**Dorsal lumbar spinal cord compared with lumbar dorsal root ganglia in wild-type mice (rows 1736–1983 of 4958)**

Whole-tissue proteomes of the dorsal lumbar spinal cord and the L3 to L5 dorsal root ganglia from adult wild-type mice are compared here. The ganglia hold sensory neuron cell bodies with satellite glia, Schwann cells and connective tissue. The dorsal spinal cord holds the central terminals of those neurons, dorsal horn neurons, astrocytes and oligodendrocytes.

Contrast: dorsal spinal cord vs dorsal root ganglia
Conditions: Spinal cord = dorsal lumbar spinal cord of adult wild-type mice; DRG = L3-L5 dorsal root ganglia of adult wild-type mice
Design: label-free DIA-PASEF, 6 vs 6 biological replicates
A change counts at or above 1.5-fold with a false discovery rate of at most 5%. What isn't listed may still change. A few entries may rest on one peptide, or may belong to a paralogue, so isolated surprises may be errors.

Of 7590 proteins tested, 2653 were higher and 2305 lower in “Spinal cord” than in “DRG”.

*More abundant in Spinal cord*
gene_name	fold	same_direction_in
Nsf	3.7x	6/6
Mdm1	3.7x	6/6
Tpd52l1	3.7x	6/6
Ncam2	3.7x	6/6
Nkain4	3.7x	5/5
Fchsd2	3.7x	6/6
Rab33b	3.7x	6/6
Hddc3	3.7x	6/6
Bcat1	3.7x	6/6
Ablim2	3.7x	6/6
Nckipsd	3.7x	6/6
Dpy19l1	3.7x	6/6
Cox6b1	3.7x	6/6
Kctd8	3.7x	6/6
Zfand1	3.7x	6/6
Crybg3	3.7x	6/6
Kbtbd11	3.7x	6/6
Nrxn2	3.7x	6/6
Slc43a2	3.7x	6/6
Gucy1b1	3.6x	6/6
Sh3kbp1	3.6x	6/6
Rapgef4	3.6x	6/6
Atp6v1b2	3.6x	6/6
Micos13	3.6x	6/6
Pdk2	3.6x	6/6
Prxl2b	3.6x	6/6
Mapt	3.6x	6/6
Vps9d1	3.6x	6/6
Ndufs6	3.6x	6/6
Acyp1	3.6x	6/6
Snrnp200	3.6x	6/6
Yrdc	3.6x	6/6
Fam162a	3.6x	6/6
Opa3	3.6x	6/6
Mrps22	3.6x	6/6
Tmem256	3.6x	5/5
Arhgap23	3.6x	6/6
Ica1	3.6x	6/6
Slc3a2	3.6x	6/6
Atg4c	3.6x	6/6
Cyc1	3.6x	6/6
Abi1	3.6x	6/6
Crtc1	3.6x	6/6
Timm29	3.6x	6/6
Doc2a	3.6x	6/6
Srgap2	3.6x	6/6
Atpaf1	3.6x	6/6
Rab3gap2	3.6x	6/6
Arhgap44	3.5x	6/6
Idh3a	3.5x	6/6
Clmn	3.5x	6/6
Srcin1	3.5x	6/6
Lsamp	3.5x	6/6
Atp6v1e1	3.5x	6/6
Cpe	3.5x	6/6
Acsl6	3.5x	6/6
Arhgap5	3.5x	6/6
Pafah1b1	3.5x	6/6
Ndufa7	3.5x	6/6
Calb1	3.5x	6/6
Glul	3.5x	6/6
Olfm1	3.5x	6/6
Atp6v1a	3.5x	6/6
Eno2	3.5x	6/6
Smim1	3.5x	6/6
Dnajc6	3.5x	6/6
Septin5	3.5x	6/6
Rabggta	3.5x	6/6
Fam177a1	3.5x	6/6
Clvs1/Clvs2	3.5x	6/6
Acsl1	3.5x	6/6
Slc9a1	3.5x	6/6
Enoph1	3.5x	6/6
Slk	3.4x	6/6
Suclg2	3.4x	6/6
Pcsk1n	3.4x	6/6
Ikbkb	3.4x	6/6
Gpd2	3.4x	6/6
Syne1	3.4x	6/6
Mix23	3.4x	6/6
Gstp1	3.4x	6/6
Pwp1	3.4x	6/6

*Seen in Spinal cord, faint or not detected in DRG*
gene	replicates_detected
Lrfn5	6/6
Pcdha4/Pcdha7	6/6
Rab40c	6/6
Plpp1	6/6
Sez6	5/6
Samd10	6/6
Lrfn2	6/6
Camk2n1	6/6
Camk2n2	6/6
Mmp17	6/6
Relt	6/6
Nr2f1/Nr2f2	6/6
Fam81a	5/6
Nphp1	6/6
Inpp4b	6/6
Gal3st3	6/6
Tmem25	5/6
Acsm5	6/6
Pkia	6/6
Cd1d1	6/6
Gjb2	6/6
Lrrc58	6/6
Spred3	6/6
Tulp4	6/6
Nrgn	6/6
Rgs12	6/6
Rapgef3	6/6
Wwc1	6/6
Unc5b	6/6
Glyat	6/6
Grtp1	6/6
Rerg	6/6
Sra1	6/6
Polr2i	6/6
Heg1	5/6
Sema6a	6/6
Leg1	6/6
Frmpd1	6/6
Sesn3	6/6
Mllt3	5/6
Mt2	6/6
Usp29	5/6
Clmp	6/6
Slc18a2	6/6
Arc	5/6
Stk26	5/6
Nmes1	5/6
Rcan3	5/6
Pbld1/Pbld2	6/6
Pnma3	6/6
Sst	5/6
Slc5a11	6/6
Cdh7	6/6
Abl1	6/6
Fat3	6/6
Trmt11	6/6
Ankrd54	5/6
Kcnc4	6/6
Dusp19	6/6
Pcdh8	5/6
Brca2	6/6
Atf2	6/6
Frs2	6/6
Frs3	6/6
Oma1	5/6
Pnma8a	6/6
Slitrk3	6/6
Tnfaip6	6/6
Pde8b	6/6
Rfx5	6/6
Emsy	6/6
Tgfbr1	5/6
Hoxb9	6/6
Trhde	6/6
Ufsp1	6/6
Ca6	6/6
Znrf1	6/6
Ttll3	6/6
Ptpn4	6/6
Cpne7	6/6
Tmem151b	5/6
Fbxo27	5/6
Flrt1	6/6

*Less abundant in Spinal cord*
gene	fold	same_direction_in
Edf1	3.4x	6/6
Cbwd1	3.4x	6/6
Vezt	3.4x	6/6
Naaa	3.4x	6/6
Gpx3	3.4x	6/6
Anxa2	3.4x	6/6
Abcf1	3.4x	6/6
Ik	3.4x	6/6
Ppp1r2	3.4x	6/6
Pcyox1l	3.4x	6/6
Tmed1	3.4x	5/5
Cdk13	3.4x	5/5
Amotl1	3.4x	5/5
Mrpl48	3.4x	6/6
Rps15	3.3x	6/6
Rps5	3.3x	6/6
Pus7l	3.3x	3/3
Rnf41	3.3x	2/2
Nrm	3.3x	5/5
Kif13a	3.3x	6/6
Ifit1	3.3x	6/6
Naca	3.3x	6/6
Farsa	3.3x	6/6
Golph3	3.3x	6/6
Rpl8	3.3x	6/6
Setd3	3.3x	6/6
Rpl7l1	3.3x	4/4
Dpp7	3.3x	6/6
Fau	3.3x	5/5
Rpl30	3.3x	6/6
Klhdc4	3.3x	6/6
Rpl12	3.3x	6/6
Cnst	3.3x	6/6
Kifap3	3.3x	6/6
Gstm2	3.3x	6/6
Tmem165	3.3x	6/6
Cd34	3.3x	6/6
Mvp	3.3x	6/6
Rer1	3.3x	6/6
Serpina3k	3.3x	6/6
Dym	3.3x	6/6
Rps8	3.3x	6/6
Srpra	3.3x	6/6
Tm9sf2	3.3x	6/6
Ubr1	3.2x	6/6
Rps4x	3.2x	6/6
Fmr1	3.2x	6/6
Zswim8	3.2x	6/6
Tars3	3.2x	6/6
Rpp30	3.2x	6/6
Rgs3	3.2x	6/6
Hspa5	3.2x	6/6
Stbd1	3.2x	6/6
Abcb9	3.2x	6/6
Copb2	3.2x	6/6
Lrrn1	3.2x	6/6
Mylk	3.2x	6/6
Lbr	3.2x	6/6
Rpl35a	3.2x	6/6
G3bp2	3.2x	6/6
Acp3	3.2x	6/6
Cd55	3.2x	6/6
Gulp1	3.2x	4/4
Pdxdc1	3.2x	6/6
Rpl18a	3.2x	6/6
Zc3h15	3.2x	6/6
Dnttip2	3.2x	6/6
P4ha1	3.2x	6/6
Vamp8	3.2x	6/6
Parvb	3.2x	6/6
Dnajb7	3.2x	6/6
Tmem151a	3.2x	6/6
Selenof	3.2x	6/6
Mprip	3.2x	6/6
Rps3	3.2x	6/6
Rps6	3.2x	6/6
Gng12	3.2x	6/6
Adam17	3.1x	6/6
Rabl3	3.1x	6/6
Rpsa	3.1x	6/6
Lpp	3.1x	6/6
Rpl5	3.1x	6/6
Cttnbp2nl	3.1x	6/6